Heart mitochondrial proteome of Lrpprc conditional knockout versus control mice

LRPPRC binds its partner SLIRP and stabilizes mitochondrial mRNAs and supports their polyadenylation and translation; its loss in humans causes the French-Canadian form of Leigh syndrome with cytochrome c oxidase deficiency. Lrpprc was deleted in heart by Cre recombinase acting on floxed alleles, and purified heart mitochondria from end-stage knockouts were compared with floxed controls without Cre.

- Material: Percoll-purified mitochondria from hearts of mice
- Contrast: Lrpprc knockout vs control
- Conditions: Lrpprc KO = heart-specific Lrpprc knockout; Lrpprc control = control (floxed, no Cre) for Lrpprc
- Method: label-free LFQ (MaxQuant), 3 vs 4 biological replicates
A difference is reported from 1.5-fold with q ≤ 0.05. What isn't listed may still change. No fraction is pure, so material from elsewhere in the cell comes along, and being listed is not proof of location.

Of 723 proteins compared, 173 were higher and 148 lower in “Lrpprc KO” than in “Lrpprc control”.

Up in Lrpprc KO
- Aldh1l2: 88-fold, 3/3 agree
- Trnt1: 20-fold, 3/3 agree
- Cyb5r1: 20-fold, 3/3 agree
- Gars1: 14-fold, 3/3 agree
- Shmt2: 5.3-fold, 3/3 agree
- Stoml2: 5.3-fold, 3/3 agree
- Mcu: 4.7-fold, 3/3 agree
- Spryd4: 4.4-fold, 3/3 agree
- Aldh1b1: 4.3-fold, 3/3 agree
- Htra2: 4.2-fold, 3/3 agree
- Lonp1: 3.9-fold, 3/3 agree
- Aars2: 3.4-fold, 3/3 agree
- Rars2: 3.4-fold, 3/3 agree
- Pgam5: 3.3-fold, 3/3 agree
- Gadd45gip1: 3.3-fold, 3/3 agree
- Mrps35: 3.2-fold, 3/3 agree
- Mrps31: 3.1-fold, 3/3 agree
- Mrps10: 3-fold, 3/3 agree
- Mrpl19: 3-fold, 3/3 agree
- Mrpl4: 3-fold, 3/3 agree
- Spg7: 2.9-fold, 3/3 agree
- Mrpl27: 2.9-fold, 3/3 agree
- Mrps34: 2.9-fold, 3/3 agree
- Mrpl23: 2.8-fold, 3/3 agree
- Mrps9: 2.8-fold, 3/3 agree
- Ptcd3: 2.7-fold, 3/3 agree
- Mrpl22: 2.7-fold, 3/3 agree
- Mrps6: 2.6-fold, 3/3 agree
- Them4: 2.5-fold, 3/3 agree
- Hk1: 2.5-fold, 3/3 agree
- Mrpl14: 2.5-fold, 3/3 agree
- Cyb5r3: 2.5-fold, 3/3 agree
- Mrpl16: 2.5-fold, 3/3 agree
- Dap3: 2.5-fold, 3/3 agree
- Acsf2: 2.5-fold, 3/3 agree
- Mrps26: 2.5-fold, 3/3 agree
- Mrpl44: 2.5-fold, 3/3 agree
- Mrps33: 2.5-fold, 3/3 agree
- Mrps16: 2.4-fold, 3/3 agree
- Mrpl24: 2.4-fold, 3/3 agree
- Chchd6: 2.4-fold, 3/3 agree
- Mrps15: 2.4-fold, 3/3 agree
- Mrps5: 2.3-fold, 3/3 agree
- Mrps22: 2.3-fold, 3/3 agree
- Clpb: 2.3-fold, 3/3 agree
- Mrpl21: 2.3-fold, 3/3 agree
- Mrpl50: 2.3-fold, 3/3 agree
- Mrps23: 2.3-fold, 3/3 agree
- Gfer: 2.3-fold, 3/3 agree
- Mrps2: 2.3-fold, 3/3 agree
- Cox17: 2.3-fold, 3/3 agree
- Acot2: 2.3-fold, 3/3 agree
- Mrpl13: 2.3-fold, 3/3 agree
- Dcakd: 2.3-fold, 3/3 agree
- Mrps30: 2.3-fold, 3/3 agree
- Mrpl41: 2.3-fold, 3/3 agree
- Afg3l2: 2.2-fold, 3/3 agree
- Pnpla8: 2.2-fold, 3/3 agree
- Ecsit: 2.2-fold, 3/3 agree
- Ppia: 2.2-fold, 3/3 agree
- Mrpl28: 2.2-fold, 3/3 agree
- Atp5if1: 2.2-fold, 3/3 agree
- Mrps24: 2.2-fold, 3/3 agree
- Mrpl34: 2.1-fold, 3/3 agree
- Mrpl40: 2.1-fold, 3/3 agree
- Gk: 2.1-fold, 3/3 agree
- Mrpl15: 2.1-fold, 3/3 agree
- Hdhd5: 2.1-fold, 3/3 agree
- Mrpl10: 2.1-fold, 3/3 agree
- Clpx: 2.1-fold, 3/3 agree
- Mrpl48: 2.1-fold, 3/3 agree
- Mtres1: 2.1-fold, 3/3 agree
- Atad3a: 2.1-fold, 3/3 agree
- Mrpl47: 2.1-fold, 3/3 agree
- Mrpl33: 2.1-fold, 3/3 agree
- Dars2: 2.1-fold, 3/3 agree
- Fdxr: 2.1-fold, 3/3 agree
- Gpx4: 2.1-fold, 3/3 agree
- Mrpl45: 2.1-fold, 3/3 agree
- Nars2: 2-fold, 3/3 agree
- Mrpl17: 2-fold, 3/3 agree
- Yme1l1: 2-fold, 3/3 agree
- Adck1: 2-fold, 3/3 agree
- Poldip2: 2-fold, 3/3 agree
- Mrps27: 2-fold, 3/3 agree
- Yars2: 2-fold, 3/3 agree
- Trmt10c: 2-fold, 3/3 agree
- Mrpl46: 2-fold, 3/3 agree
- Rhoa: 2-fold, 3/3 agree
- Mrps18b: 1.9-fold, 3/3 agree
- Gls: 1.9-fold, 3/3 agree
- Serhl: 1.9-fold, 3/3 agree
- Mrpl39: 1.9-fold, 3/3 agree
- Cox7a2l: 1.9-fold, 3/3 agree
- Mrpl49: 1.9-fold, 3/3 agree
- Hibadh: 1.9-fold, 3/3 agree
- Uqcc1: 1.9-fold, 3/3 agree
- Cox19: 1.9-fold, 2/2 agree
- Atpaf1: 1.9-fold, 3/3 agree
- Mrps11: 1.9-fold, 3/3 agree
- Mrps7: 1.9-fold, 3/3 agree
- 2310061I04Rik: 1.8-fold, 3/3 agree
- Card19: 1.8-fold, 3/3 agree
- Cox15: 1.8-fold, 3/3 agree
- Mrpl43: 1.8-fold, 3/3 agree
- Oxa1l: 1.8-fold, 3/3 agree
- Sod1: 1.8-fold, 3/3 agree
- Mrps14: 1.8-fold, 3/3 agree
- Mrpl30: 1.8-fold, 3/3 agree
- Mrpl11: 1.8-fold, 3/3 agree
- Mrpl37: 1.8-fold, 3/3 agree
- Mrpl38: 1.8-fold, 3/3 agree
- Mrps17: 1.8-fold, 3/3 agree
- Acot9/Acot10: 1.8-fold, 3/3 agree
- Mrps28: 1.8-fold, 3/3 agree
- Timm13: 1.8-fold, 3/3 agree
- Mrpl3: 1.8-fold, 3/3 agree
- Ak2: 1.8-fold, 3/3 agree
- Mrpl12: 1.8-fold, 3/3 agree
- Gsr: 1.8-fold, 3/3 agree
- Coa7: 1.8-fold, 3/3 agree
- Lyrm9: 1.7-fold, 3/3 agree
- Mrpl55: 1.7-fold, 3/3 agree
- Tmem126a: 1.7-fold, 3/3 agree
- Mrpl42: 1.7-fold, 3/3 agree
- Mrpl1: 1.7-fold, 3/3 agree
- Hspa9: 1.7-fold, 3/3 agree
- Tmem11: 1.7-fold, 3/3 agree
- Fam136a: 1.7-fold, 3/3 agree
- Acot7: 1.7-fold, 3/3 agree
- Grpel1: 1.7-fold, 3/3 agree
- C1qbp: 1.7-fold, 3/3 agree
- Mrpl32: 1.7-fold, 3/3 agree
- Timm9: 1.7-fold, 3/3 agree
- Mix23: 1.7-fold, 3/3 agree
- Abcb7: 1.7-fold, 3/3 agree
- Ndufaf1: 1.6-fold, 3/3 agree
- Ears2: 1.6-fold, 3/3 agree
- Maip1: 1.6-fold, 3/3 agree
- Lars2: 1.6-fold, 3/3 agree
- Mrpl58: 1.6-fold, 3/3 agree
- Slc25a22: 1.6-fold, 3/3 agree
- Acsf3: 1.6-fold, 3/3 agree
- Chchd1: 1.6-fold, 3/3 agree
- Mars2: 1.6-fold, 3/3 agree
- Mrpl2: 1.6-fold, 3/3 agree
- Timm50: 1.6-fold, 3/3 agree
- Sdhaf2: 1.6-fold, 3/3 agree
- Mrpl18: 1.6-fold, 3/3 agree
- Lyrm4: 1.6-fold, 3/3 agree
- Ghitm: 1.6-fold, 3/3 agree
- Lap3: 1.6-fold, 3/3 agree
- Diablo: 1.5-fold, 3/3 agree
- Ptrh2: 1.5-fold, 3/3 agree
- Nudt8: 1.5-fold, 3/3 agree
- Nfu1: 1.5-fold, 3/3 agree
- Hdhd3: 1.5-fold, 3/3 agree
- Bola1: 1.5-fold, 3/3 agree
- Pmpca: 1.5-fold, 3/3 agree

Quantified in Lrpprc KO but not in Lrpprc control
- Aldh18a1: 3/3 replicates
- Mthfd2: 3/3 replicates
- Maoa: 3/3 replicates
- Pck2: 3/3 replicates
- Pycr1: 3/3 replicates
- Mthfd1l: 3/3 replicates
- Comtd1: 3/3 replicates
- Pisd: 3/3 replicates
- Pycr2: 3/3 replicates
- Antkmt: 3/3 replicates
- Mrps25: 3/3 replicates
- Nipsnap3b: 3/3 replicates
- Hebp1: 3/3 replicates
- Dnajc15: 3/3 replicates

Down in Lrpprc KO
- Cox6a2: 35-fold, 3/3 agree
- Cox7c: 27-fold, 3/3 agree
- Cox7a1: 23-fold, 3/3 agree
- Cox6b1: 16-fold, 3/3 agree
- Cox6c: 16-fold, 3/3 agree
- Mtco2: 15-fold, 3/3 agree
- Cox7a2: 12-fold, 3/3 agree
- Mtco1: 11-fold, 2/2 agree
- Cox5b: 11-fold, 3/3 agree
- Cox5a: 9-fold, 3/3 agree
- Gja1: 8.4-fold, 2/2 agree
- Ndufa4: 7.5-fold, 3/3 agree
- Cox4i1: 5.9-fold, 3/3 agree
- Coq7: 5.6-fold, 3/3 agree
- Tnnt2: 5.1-fold, 3/3 agree
- Endog: 4.7-fold, 3/3 agree
- Ldb3: 4.4-fold, 3/3 agree
- Coq10a: 4.4-fold, 3/3 agree
- Coq3: 4.3-fold, 3/3 agree
- Coq6: 4.2-fold, 3/3 agree
- Cox6a1: 4.1-fold, 3/3 agree
- Ivd: 4-fold, 3/3 agree
- Coq5: 3.8-fold, 3/3 agree
- Mtatp8: 3.8-fold, 3/3 agree
- Atp5mk: 3.6-fold, 3/3 agree
- Ndufb6: 3.6-fold, 3/3 agree
- Mfn1: 3.5-fold, 3/3 agree
- Higd1a: 3.4-fold, 2/2 agree
- Coq8a: 3.4-fold, 3/3 agree
- Hmgb1: 3.3-fold, 3/3 agree
- Sqor: 3.3-fold, 3/3 agree
- Tubb4b: 3.2-fold, 3/3 agree
- Etfrf1: 3-fold, 2/2 agree
- Chchd7: 2.9-fold, 3/3 agree
- Mmut: 2.9-fold, 3/3 agree
- Dnajc28: 2.9-fold, 2/2 agree
- Mcee: 2.9-fold, 3/3 agree
- Spr: 2.7-fold, 3/3 agree
- Maob: 2.6-fold, 3/3 agree
- Ndufa1: 2.6-fold, 3/3 agree
- Kif5b: 2.6-fold, 3/3 agree
- Dglucy: 2.6-fold, 3/3 agree
- Actc1: 2.6-fold, 3/3 agree
- Atp5pd: 2.5-fold, 3/3 agree
- Aldh6a1: 2.5-fold, 3/3 agree
- Ndufs8: 2.5-fold, 3/3 agree
- Ndufs5: 2.5-fold, 3/3 agree
- Atp5mg: 2.4-fold, 3/3 agree
- Ndufb9: 2.4-fold, 3/3 agree
- Mpv17: 2.3-fold, 3/3 agree
- Ndufb7: 2.3-fold, 3/3 agree
- Atp5mf: 2.3-fold, 3/3 agree
- Ndufs1: 2.3-fold, 3/3 agree
- Ndufb10: 2.3-fold, 3/3 agree
- Ndufa12: 2.3-fold, 3/3 agree
- Ndufv1: 2.3-fold, 3/3 agree
- Echdc3: 2.3-fold, 3/3 agree
- Aldh4a1: 2.2-fold, 3/3 agree
- Eef1a2: 2.2-fold, 3/3 agree
- Ndufc2: 2.2-fold, 3/3 agree
- Atp2a2: 2.2-fold, 3/3 agree
- Hbb-b1: 2.2-fold, 3/3 agree
- Ndufs4: 2.2-fold, 3/3 agree
- Coq9: 2.1-fold, 3/3 agree
- Ptms: 2.1-fold, 2/2 agree
- Etfdh: 2.1-fold, 3/3 agree
- Ndufv2: 2.1-fold, 3/3 agree
- Acsl1: 2.1-fold, 3/3 agree
- Ndufb4: 2.1-fold, 3/3 agree
- Gcdh: 2.1-fold, 3/3 agree
- Gstk1: 2.1-fold, 3/3 agree
- Aldh2: 2.1-fold, 3/3 agree
- Cma1: 2.1-fold, 2/2 agree
- Atp5pf: 2.1-fold, 3/3 agree
- Ndufa13: 2-fold, 3/3 agree
- Acad12: 2-fold, 3/3 agree
- Tbrg4: 2-fold, 3/3 agree
- Eno3: 2-fold, 3/3 agree
- Tmem143: 2-fold, 3/3 agree
- Mmaa: 2-fold, 3/3 agree
- Ndufa8: 2-fold, 3/3 agree
- Ndufa11: 2-fold, 3/3 agree
- Ndufa10: 2-fold, 3/3 agree
- Slc25a42: 2-fold, 3/3 agree
- Acaa2: 1.9-fold, 3/3 agree
- Ldhd: 1.9-fold, 3/3 agree
- Ndufb8: 1.9-fold, 3/3 agree
- Rtn4ip1: 1.9-fold, 3/3 agree
- Echdc2: 1.9-fold, 3/3 agree
- Myl3: 1.9-fold, 3/3 agree
- Ndufa9: 1.9-fold, 3/3 agree
- Chchd2: 1.9-fold, 3/3 agree
- Atp5po: 1.9-fold, 3/3 agree
- Atp5me: 1.9-fold, 3/3 agree
- Psap: 1.9-fold, 3/3 agree
- Pdk2: 1.9-fold, 3/3 agree
- Dbt: 1.9-fold, 3/3 agree
- Macrod1: 1.9-fold, 3/3 agree
- Dut: 1.9-fold, 3/3 agree
- H2ac20/Hist2h2aa1: 1.9-fold, 3/3 agree
- Ndufa2: 1.8-fold, 3/3 agree
- Ndufb3: 1.8-fold, 3/3 agree
- Uqcr11: 1.8-fold, 3/3 agree
- Akr1b10: 1.8-fold, 3/3 agree
- Abcb8: 1.8-fold, 3/3 agree
- Ndufs3: 1.8-fold, 3/3 agree
- Ndufs7: 1.8-fold, 3/3 agree
- Mccc2: 1.8-fold, 3/3 agree
- Ech1: 1.8-fold, 3/3 agree
- Ndufs2: 1.8-fold, 3/3 agree
- Cisd1: 1.8-fold, 3/3 agree
- Mccc1: 1.8-fold, 3/3 agree
- Bckdha: 1.7-fold, 3/3 agree
- Bckdhb: 1.7-fold, 3/3 agree
- Myl2: 1.7-fold, 3/3 agree
- Opa1: 1.7-fold, 3/3 agree
- Afg1l: 1.7-fold, 3/3 agree
- Dhrs1: 1.7-fold, 3/3 agree
- Ndufa7: 1.7-fold, 3/3 agree
- Isca1: 1.7-fold, 3/3 agree
- Fundc2: 1.7-fold, 3/3 agree
- Acadsb: 1.7-fold, 3/3 agree
- Fech: 1.7-fold, 3/3 agree
- Pdk4: 1.6-fold, 3/3 agree
- Acat1: 1.6-fold, 3/3 agree
- Uqcr10: 1.6-fold, 3/3 agree
- Sdhb: 1.6-fold, 3/3 agree
- Acads: 1.6-fold, 3/3 agree
- Acad8: 1.6-fold, 3/3 agree
- Ndufa3: 1.6-fold, 3/3 agree
- Slc25a4: 1.6-fold, 3/3 agree
- Ndufs6: 1.6-fold, 3/3 agree
- Msrb2: 1.5-fold, 3/3 agree
- Ndufb11: 1.5-fold, 3/3 agree
- Auh: 1.5-fold, 3/3 agree
- Sdha: 1.5-fold, 3/3 agree
- Ndufa6: 1.5-fold, 3/3 agree
- Dhrs4: 1.5-fold, 3/3 agree
- Suox: 1.5-fold, 3/3 agree
- Echs1: 1.5-fold, 3/3 agree
- Nfs1: 1.5-fold, 3/3 agree
- Atp5pb: 1.5-fold, 3/3 agree

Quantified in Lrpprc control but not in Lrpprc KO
- Lrpprc: 4/4 replicates
- Slirp: 4/4 replicates
- Atp5mj: 4/4 replicates
- Cox7b: 4/4 replicates
- Lyrm7: 4/4 replicates
- Abat: 4/4 replicates

LRPPRC and SLIRP are not detected in the knockout, and nearly every cytochrome c oxidase subunit falls severalfold, matching the complex IV defect characteristic of LRPPRC loss. Several coenzyme Q biosynthesis proteins (Coq3, Coq5, Coq6, Coq7, Coq8a, Coq10a) decrease, while mitoribosomal proteins and one-carbon enzymes rise. Lower connexin 43, cardiac troponin T and Ldb3 likely reflect less carry-over of myocyte structures into the mitochondrial preparation.